**Rattus norvegicus Ccdc6 (Coiled-coil domain containing 6)**

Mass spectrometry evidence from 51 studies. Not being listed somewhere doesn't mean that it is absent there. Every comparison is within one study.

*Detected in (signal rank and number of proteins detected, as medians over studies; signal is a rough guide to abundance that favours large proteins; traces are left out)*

* heart primordium | rank 890 of 7200 (1 study)
* R28 cells | rank 800 of 4200 (1 study)
* primitive heart tube | rank 1100 of 7100 (1 study)
* INS-1 cells | rank 1100 of 5000 (1 study)
* cardiac fibroblasts | rank 860 of 2800 (1 study)
* INS-1E cells | rank 1500 of 6300 (2 studies, 990 to 1900)
* cerebellar white matter | rank 1600 of 4900 (1 study)
* nucleus accumbens | rank 1700 of 5900 (2 studies, 1100 to 2400)
* trigeminal ganglion | rank 1700 of 4800 (1 study)
* Sertoli cells | rank 1600 of 4400 (1 study)
* spinal cord | rank 2000 of 6700 (2 studies, 1200 to 2700)
* prostate | rank 1500 of 3900 (1 study)
* kidney | rank 2000 of 6200 (4 studies, 1400 to 3800)
* astrocytes | rank 1500 of 3700 (1 study)
* cardiomyocytes | rank 1700 of 4200 (2 studies, 1400 to 2100)
* hippocampus | rank 1800 of 4600 (8 studies, middle half 1600 to 2100)
* neurointermediate lobe of pituitary | rank 2400 of 7400 (2 studies, 2100 to 2800)
* medial amygdala | rank 1900 of 4500 (1 study)
* medial prefrontal cortex | rank 1900 of 4500 (1 study)
* spermatids | rank 1900 of 4200 (1 study)
* visual cortex | rank 1300 of 1900 (1 study)
* liver | rank 2000 of 4100 (3 studies, 900 to 4800)
* PC12 cells | rank 2000 of 3900 (1 study)
* cerebellum molecular layer | rank 2300 of 5100 (1 study)
* cortical neurons | rank 2300 of 4700 (1 study)
* spermatocytes | rank 2200 of 4300 (1 study)
* cultured neuronal cells | rank 2700 of 6300 (1 study)
* brain | rank 2100 of 3900 (3 studies, 1500 to 4000)
* bone marrow mesenchymal stromal cells | rank 2900 of 7300 (1 study)
* kidney tubules | rank 2700 of 5900 (1 study)
* neocortex | rank 2000 of 3300 (1 study)
* NR8383 cells | rank 2800 of 6000 (1 study)
* heart | rank 3100 of 6500 (2 studies, 3000 to 3200)
* submandibular gland | rank 2700 of 4700 (1 study)
* frontal cortex | rank 3000 of 5800 (2 studies, 2800 to 3300)
* lung | rank 3500 of 7600 (2 studies, 3500 to 3600)
* cerebral cortex | rank 2700 of 3900 (1 study)
* atrial cardiomyocytes | rank 3000 of 4400 (1 study)
* glomerulus | rank 3900 of 6200 (1 study)

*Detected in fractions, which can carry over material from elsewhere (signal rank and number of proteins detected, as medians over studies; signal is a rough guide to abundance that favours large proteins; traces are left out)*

* INS-1E cells, cytoplasm | rank 830 of 6800 (1 study)

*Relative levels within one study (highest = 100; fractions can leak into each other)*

* kidney 100, skeletal muscle 65, lung 42, testis 23
* fractions of INS-1E cells: cytoplasm 100, whole 25, membranes 5, nucleus 2

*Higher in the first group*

* 1 day of differentiation vs undifferentiated myoblasts [membrane-enriched fraction of rat L6 myoblast cell line differentiated into myotubes]: 1.3-fold (n=3)
* 3 days of differentiation vs undifferentiated myoblasts [membrane-enriched fraction of rat L6 myoblast cell line differentiated into myotubes]: 1.7-fold (n=3)
* 7-day myotubes vs undifferentiated myoblasts [membrane-enriched fraction of rat L6 myoblast cell line differentiated into myotubes]: 1.5-fold (n=3)
* Tbx18 transduction vs GFP transduction [neonatal rat ventricular myocytes in culture]: 1.3-fold (n=5)

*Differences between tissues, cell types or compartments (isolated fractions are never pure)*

* cardiac fibroblasts vs cardiomyocytes [Rattus norvegicus]: 2.2-fold higher (n=3)
* cytoplasm vs total lysate [Rattus norvegicus INS-1E cells]: 2.8-fold higher (n=3)
* membrane fraction vs total lysate [Rattus norvegicus INS-1E cells]: 5.7-fold lower (n=3)
* nucleus vs total lysate [Rattus norvegicus INS-1E cells]: 12-fold lower (n=3)
* kidney vs liver [Rattus norvegicus]: quantified only in kidney (n=3)
* lung vs kidney [Rattus norvegicus]: 2.4-fold lower (n=4)
* testis vs kidney [Rattus norvegicus]: 4.2-fold lower (n=4)

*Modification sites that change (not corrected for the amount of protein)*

* S352 phosphorylation (D4AEK9): hyperosmotic stress vs untreated [differentiated rat L6 myotubes]: 6.7-fold lower (n=3)